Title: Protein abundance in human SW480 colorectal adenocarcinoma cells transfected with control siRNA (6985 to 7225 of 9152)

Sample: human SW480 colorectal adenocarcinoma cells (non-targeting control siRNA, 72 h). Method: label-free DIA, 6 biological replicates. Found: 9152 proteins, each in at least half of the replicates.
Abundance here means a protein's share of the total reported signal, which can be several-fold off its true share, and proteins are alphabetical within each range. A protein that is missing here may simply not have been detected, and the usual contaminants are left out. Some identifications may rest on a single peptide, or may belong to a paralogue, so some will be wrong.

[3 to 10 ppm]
ABHD17A – Alpha/beta hydrolase domain-containing protein 17A [Q96GS6]
ABHD3 – Phospholipase ABHD3 [Q8WU67]
ABHD4 – (Lyso)-N-acylphosphatidylethanolamine lipase [Q8TB40]
ADGRE2 – Adhesion G protein-coupled receptor E2 [Q9UHX3]
AHDC1 – Transcription factor Gibbin [Q5TGY3]
AHR – Aryl hydrocarbon receptor [P35869]
AJUBA – LIM domain-containing protein ajuba [Q96IF1]
AKIRIN2 – Akirin-2 [Q53H80]
ALPG – Alkaline phosphatase, germ cell type [P10696]
AMMECR1 – Nuclear protein AMMECR1 [Q9Y4X0]
ANGEL2 – Protein angel homolog 2 [Q5VTE6]
ANKRD39 – Ankyrin repeat domain-containing protein 39 [Q53RE8]
ANKRD52 – Serine/threonine-protein phosphatase 6 regulatory ankyrin repeat subunit C [Q8NB46]
ANXA9 – Annexin A9 [O76027]
AP3S2 – AP-3 complex subunit sigma-2 [P59780]
APC – Adenomatous polyposis coli protein [P25054]
ASB1 – Ankyrin repeat and SOCS box protein 1 [Q9Y576]
ASXL1 – Polycomb group protein ASXL1 [Q8IXJ9]
BDH2 – Dehydrogenase/reductase SDR family member 6 [Q9BUT1]
BHLHA15 – Class A basic helix-loop-helix protein 15 [Q7RTS1]
BTBD1 – BTB/POZ domain-containing protein 1 [Q9H0C5]
C1orf52 – UPF0690 protein C1orf52 [Q8N6N3]
C2CD2L – Phospholipid transfer protein C2CD2L [O14523]
C6orf120 – UPF0669 protein C6orf120 [Q7Z4R8]
C9orf40 – Uncharacterized protein C9orf40 [Q8IXQ3]
CARD11 – Caspase recruitment domain-containing protein 11 [Q9BXL7]
CBX2 – Chromobox protein homolog 2 [Q14781]
CCDC82 – Coiled-coil domain-containing protein 82 [Q8N4S0]
CCNY – Cyclin-Y [Q8ND76]
CD99L2 – CD99 antigen-like protein 2 [Q8TCZ2]
CDH11 – Cadherin-11 [P55287]
CENPA – Histone H3-like centromeric protein A [P49450]
CENPU – Centromere protein U [Q71F23]
CEP152 – Centrosomal protein of 152 kDa [O94986]
CETN3 – Centrin-3 [O15182]
CHST12 – Carbohydrate sulfotransferase 12 [Q9NRB3]
CLCN2 – Chloride channel protein 2 [P51788]
CMIP – C-Maf-inducing protein [Q8IY22]
CNTRL – Centriolin [Q7Z7A1]
COL6A1 – Collagen alpha-1(VI) chain [P12109]
CSNK1G1 – Casein kinase I isoform gamma-1 [Q9HCP0]
CUX2 – Homeobox protein cut-like 2 [O14529]
CYP2U1 – Cytochrome P450 2U1 [Q7Z449]
CYTH1 – Cytohesin-1 [Q15438]
DCAF10 – DDB1- and CUL4-associated factor 10 [Q5QP82]
DDA1 – DET1- and DDB1-associated protein 1 [Q9BW61]
DENND1A – DENN domain-containing protein 1A [Q8TEH3]
DGKZ – Diacylglycerol kinase zeta [Q13574]
DHRS13 – Dehydrogenase/reductase SDR family member 13 [Q6UX07]
DNAAF2 – Protein kintoun [Q9NVR5]
DNAJC21 – DnaJ homolog subfamily C member 21 [Q5F1R6]
DOCK11 – Dedicator of cytokinesis protein 11 [Q5JSL3]
DUSP11 – RNA/RNP complex-1-interacting phosphatase [O75319]
DYM – Dymeclin [Q7RTS9]
EFCAB14 – EF-hand calcium-binding domain-containing protein 14 [O75071]
EIF2AK1 – Eukaryotic translation initiation factor 2-alpha kinase 1 [Q9BQI3]
ELOVL7 – Very long chain fatty acid elongase 7 [A1L3X0]
ENGASE – Cytosolic endo-beta-N-acetylglucosaminidase [Q8NFI3]
EXOG – Nuclease EXOG, mitochondrial [Q9Y2C4]
FBLIM1 – Filamin-binding LIM protein 1 [Q8WUP2]
FBRS – Probable fibrosin-1 [Q9HAH7]
FBXL3 – F-box/LRR-repeat protein 3 [Q9UKT7]
FBXO33 – F-box only protein 33 [Q7Z6M2]
FGD6 – FYVE, RhoGEF and PH domain-containing protein 6 [Q6ZV73]
FHIP1A – FHF complex subunit HOOK-interacting protein 1A [Q05DH4]
FLCN – Folliculin [Q8NFG4]
FMN1 – Formin-1 [Q68DA7]
FOXJ2 – Forkhead box protein J2 [Q9P0K8]
FOXO3B – Forkhead box protein O3B [A0A2Z4LIS9]
FRA10AC1 – Protein FRA10AC1 [Q70Z53]
FRMD5 – FERM domain-containing protein 5 [Q7Z6J6]
FUNDC1 – FUN14 domain-containing protein 1 [Q8IVP5]
GDF15 – Growth/differentiation factor 15 [Q99988]
GFOD1 – Glucose-fructose oxidoreductase domain-containing protein 1 [Q9NXC2]
GNG4 – Guanine nucleotide-binding protein G(I)/G(S)/G(O) subunit gamma-4 [P50150]
GRHL1 – Grainyhead-like protein 1 homolog [Q9NZI5]
GSDMA – Gasdermin-A [Q96QA5]
GTF2H5 – General transcription factor IIH subunit 5 [Q6ZYL4]
GTF3C6 – General transcription factor 3C polypeptide 6 [Q969F1]
HASPIN – Serine/threonine-protein kinase haspin [Q8TF76]
HEXD – Hexosaminidase D [Q8WVB3]
HOOK2 – Protein Hook homolog 2 [Q96ED9]
HOXA10 – Homeobox protein Hox-A10 [P31260]
HSD17B2 – 17-beta-hydroxysteroid dehydrogenase type 2 [P37059]
HSP90AA4P – Putative heat shock protein HSP 90-alpha A4 [Q58FG1]
IFT122 – Intraflagellar transport protein 122 homolog [Q9HBG6]
IFT81 – Intraflagellar transport protein 81 homolog [Q8WYA0]
IKBKE – Inhibitor of nuclear factor kappa-B kinase subunit epsilon [Q14164]
INVS – Inversin [Q9Y283]
ITGB1BP1 – Integrin beta-1-binding protein 1 [O14713]
JADE3 – Protein Jade-3 [Q92613]
JUNB – Transcription factor JunB [P17275]
KDM4B – Lysine-specific demethylase 4B [O94953]
KLHL36 – Kelch-like protein 36 [Q8N4N3]
KLRG2 – Killer cell lectin-like receptor subfamily G member 2 [A4D1S0]
KPTN – KICSTOR complex protein kaptin [Q9Y664]
KRT7 – Keratin, type II cytoskeletal 7 [P08729]
KXD1 – KxDL motif-containing protein 1 [Q9BQD3]
LACC1 – Purine nucleoside phosphorylase LACC1 [Q8IV20]
LHPP – Phospholysine phosphohistidine inorganic pyrophosphate phosphatase [Q9H008]
LIAS – Lipoyl synthase, mitochondrial [O43766]
LIMCH1 – LIM and calponin homology domains-containing protein 1 [Q9UPQ0]
LNX2 – Ligand of Numb protein X 2 [Q8N448]
LPGAT1 – Acyl-CoA:lysophosphatidylglycerol acyltransferase 1 [Q92604]
LRP8 – Low-density lipoprotein receptor-related protein 8 [Q14114]
LRRC41 – Leucine-rich repeat-containing protein 41 [Q15345]
LTBP4 – Latent-transforming growth factor beta-binding protein 4 [Q8N2S1]
MAN1A2 – Mannosyl-oligosaccharide 1,2-alpha-mannosidase IB [O60476]
MAPK6 – Mitogen-activated protein kinase 6 [Q16659]
MAPK7 – Mitogen-activated protein kinase 7 [Q13164]
MAPK8 – Mitogen-activated protein kinase 8 [P45983]
MARVELD1 – MARVEL domain-containing protein 1 [Q9BSK0]
MBLAC2 – Acyl-coenzyme A thioesterase MBLAC2 [Q68D91]
MED28 – Mediator of RNA polymerase II transcription subunit 28 [Q9H204]
MED6 – Mediator of RNA polymerase II transcription subunit 6 [O75586]
METAP1D – Methionine aminopeptidase 1D, mitochondrial [Q6UB28]
MFSD1 – Lysosomal dipeptide transporter MFSD1 [Q9H3U5]
MFSD5 – Molybdate-anion transporter [Q6N075]
MLLT6 – Protein AF-17 [P55198]
MPC1 – Mitochondrial pyruvate carrier 1 [Q9Y5U8]
MRPS18C – Small ribosomal subunit protein bS18m [Q9Y3D5]
MSRB3 – Methionine-R-sulfoxide reductase B3 [Q8IXL7]
MT-CO3 – Cytochrome c oxidase subunit 3 [P00414]
MTCL1 – Microtubule cross-linking factor 1 [Q9Y4B5]
MTMR3 – Phosphatidylinositol-3,5-bisphosphate 3-phosphatase MTMR3 [Q13615]
MTNAP1 – Mitochondrial nucleoid-associated protein 1 [Q9BSJ5]
MTRES1 – Mitochondrial transcription rescue factor 1 [Q9P0P8]
MTRF1 – Peptide chain release factor 1, mitochondrial [O75570]
MYLK – Myosin light chain kinase, smooth muscle [Q15746]
MYO5C – Unconventional myosin-Vc [Q9NQX4]
NCAM1 – Neural cell adhesion molecule 1 [P13591]
NDUFC1 – NADH dehydrogenase [ubiquinone] 1 subunit C1, mitochondrial [O43677]
NEIL1 – Endonuclease 8-like 1 [Q96FI4]
NEK6 – Serine/threonine-protein kinase Nek6 [Q9HC98]
NFE2L3 – Nuclear factor erythroid 2-related factor 3 [Q9Y4A8]
NFKBIA – NF-kappa-B inhibitor alpha [P25963]
NGRN – Neugrin [Q9NPE2]
NOSTRIN – Nostrin [Q8IVI9]
ORMDL2 – ORM1-like protein 2 [Q53FV1]
PACS2 – Phosphofurin acidic cluster sorting protein 2 [Q86VP3]
PDE2A – cGMP-dependent 3',5'-cyclic phosphodiesterase [O00408]
PDK2 – [Pyruvate dehydrogenase (acetyl-transferring)] kinase isozyme 2, mitochondrial [Q15119]
PGAP1 – GPI inositol-deacylase [Q75T13]
PI4K2B – Phosphatidylinositol 4-kinase type 2-beta [Q8TCG2]
PI4KB – Phosphatidylinositol 4-kinase beta [Q9UBF8]
PIGG – GPI ethanolamine phosphate transferase 2, catalytic subunit [Q5H8A4]
PIGL – N-acetylglucosaminyl-phosphatidylinositol de-N-acetylase [Q9Y2B2]
PKN3 – Serine/threonine-protein kinase N3 [Q6P5Z2]
PLEKHB2 – Pleckstrin homology domain-containing family B member 2 [Q96CS7]
PLEKHN1 – Pleckstrin homology domain-containing family N member 1 [Q494U1]
PMM1 – Phosphomannomutase 1 [Q92871]
POT1 – Protection of telomeres protein 1 [Q9NUX5]
PPP3CC – Serine/threonine-protein phosphatase 2B catalytic subunit gamma isoform [P48454]
PRKAB2 – 5'-AMP-activated protein kinase subunit beta-2 [O43741]
PRXL2C – Peroxiredoxin-like 2C [Q7RTV5]
PSD4 – PH and SEC7 domain-containing protein 4 [Q8NDX1]
PTGR3 – Prostaglandin reductase 3 [Q8N4Q0]
PTPRK – Receptor-type tyrosine-protein phosphatase kappa [Q15262]
QPCT – Glutaminyl-peptide cyclotransferase [Q16769]
R3HDM2 – R3H domain-containing protein 2 [Q9Y2K5]
RAB31 – Ras-related protein Rab-31 [Q13636]
RAB3IL1 – Guanine nucleotide exchange factor for Rab-3A [Q8TBN0]
RAI14 – Ankycorbin [Q9P0K7]
RALGAPA1 – Ral GTPase-activating protein subunit alpha-1 [Q6GYQ0]
RAP1GAP2 – Rap1 GTPase-activating protein 2 [Q684P5]
RBM18 – Probable RNA-binding protein 18 [Q96H35]
RBSN – Rabenosyn-5 [Q9H1K0]
RGS14 – Regulator of G-protein signaling 14 [O43566]
RHOD – Rho-related GTP-binding protein RhoD [O00212]
RNF126 – E3 ubiquitin-protein ligase RNF126 [Q9BV68]
RNF168 – E3 ubiquitin-protein ligase RNF168 [Q8IYW5]
RNF170 – E3 ubiquitin-protein ligase RNF170 [Q96K19]
RRAGC – Ras-related GTP-binding protein C [Q9HB90]
RYBP – RING1 and YY1-binding protein [Q8N488]
SDR16C5 – Epidermal retinol dehydrogenase 2 [Q8N3Y7]
SEMA4B – Semaphorin-4B [Q9NPR2]
SENP2 – Sentrin-specific protease 2 [Q9HC62]
SENP6 – Sentrin-specific protease 6 [Q9GZR1]
SEPSECS – O-phosphoseryl-tRNA(Sec) selenium transferase [Q9HD40]
SEPTIN4 – Septin-4 [O43236]
SERAC1 – Protein SERAC1 [Q96JX3]
SERINC5 – Serine incorporator 5 [Q86VE9]
SFT2D2 – Vesicle transport protein SFT2B [O95562]
SH2D3A – SH2 domain-containing protein 3A [Q9BRG2]
SHB – SH2 domain-containing adapter protein B [Q15464]
SINHCAF – SIN3-HDAC complex-associated factor [Q9NP50]
SIRT6 – NAD-dependent protein deacylase sirtuin-6 [Q8N6T7]
SKI – Ski oncogene [P12755]
SLC25A26 – Mitochondrial S-adenosylmethionine carrier protein [Q70HW3]
SLC25A51 – Mitochondrial nicotinamide adenine dinucleotide transporter SLC25A51 [Q9H1U9]
SLC39A7 – Zinc transporter SLC39A7 [Q92504]
SMIM22 – Small integral membrane protein 22 [K7EJ46]
SMIM26 – Small integral membrane protein 26 [A0A096LP01]
SNX10 – Sorting nexin-10 [Q9Y5X0]
SRSF8 – Serine/arginine-rich splicing factor 8 [Q9BRL6]
SS18 – Protein SSXT [Q15532]
SS18L1 – Calcium-responsive transactivator [O75177]
STXBP4 – Syntaxin-binding protein 4 [Q6ZWJ1]
STXBP5 – Syntaxin-binding protein 5 [Q5T5C0]
TANGO6 – Transport and Golgi organization protein 6 homolog [Q9C0B7]
TAOK2 – Serine/threonine-protein kinase TAO2 [Q9UL54]
TBC1D7 – TBC1 domain family member 7 [Q9P0N9]
TENM3 – Teneurin-3 [Q9P273]
TFAP4 – Transcription factor AP-4 [Q01664]
THSD1 – Thrombospondin type-1 domain-containing protein 1 [Q9NS62]
TLE4 – Transducin-like enhancer protein 4 [Q04727]
TMEM161A – Transmembrane protein 161A [Q9NX61]
TMEM179B – Transmembrane protein 179B [Q7Z7N9]
TTC14 – Tetratricopeptide repeat protein 14 [Q96N46]
TTLL4 – Tubulin monoglutamylase TTLL4 [Q14679]
TTYH3 – Protein tweety homolog 3 [Q9C0H2]
TUBB8 – Tubulin beta-8 chain [Q3ZCM7]
TULP3 – Tubby-related protein 3 [O75386]
TXNDC15 – Thioredoxin domain-containing protein 15 [Q96J42]
TYK2 – Non-receptor tyrosine-protein kinase TYK2 [P29597]
UBTD1 – Ubiquitin domain-containing protein 1 [Q9HAC8]
UNK – RING finger protein unkempt homolog [Q9C0B0]
USP9Y – Ubiquitin carboxyl-terminal hydrolase 9Y [O00507]
VAT1L – Synaptic vesicle membrane protein VAT-1 homolog-like [Q9HCJ6]
VGF – Neurosecretory protein VGF [O15240]
VLDLR – Very low-density lipoprotein receptor [P98155]
VWA2 – von Willebrand factor A domain-containing protein 2 [Q5GFL6]
WARS2 – Tryptophan--tRNA ligase, mitochondrial [Q9UGM6]
ZBTB10 – Zinc finger and BTB domain-containing protein 10 [Q96DT7]
ZBTB21 – Zinc finger and BTB domain-containing protein 21 [Q9ULJ3]
ZBTB39 – Zinc finger and BTB domain-containing protein 39 [O15060]
ZBTB4 – Zinc finger and BTB domain-containing protein 4 [Q9P1Z0]
ZCCHC4 – rRNA N(6)-adenosine-methyltransferase ZCCHC4 [Q9H5U6]
ZDHHC3 – Palmitoyltransferase ZDHHC3 [Q9NYG2]
ZFAND2B – AN1-type zinc finger protein 2B [Q8WV99]
ZFAND6 – AN1-type zinc finger protein 6 [Q6FIF0]
ZFYVE27 – Protrudin [Q5T4F4]
ZNF195 – Zinc finger protein 195 [O14628]
ZNF22 – Zinc finger protein 22 [P17026]
ZNF253 – Zinc finger protein 253 [O75346]
ZNF316 – Zinc finger protein 316 [A6NFI3]
ZNF330 – Zinc finger protein 330 [Q9Y3S2]
ZNF362 – Zinc finger protein 362 [Q5T0B9]
ZNF511 – Zinc finger protein 511 [Q8NB15]
ZSCAN21 – Zinc finger and SCAN domain-containing protein 21 [Q9Y5A6]
ZSWIM8 – Zinc finger SWIM domain-containing protein 8 [A7E2V4]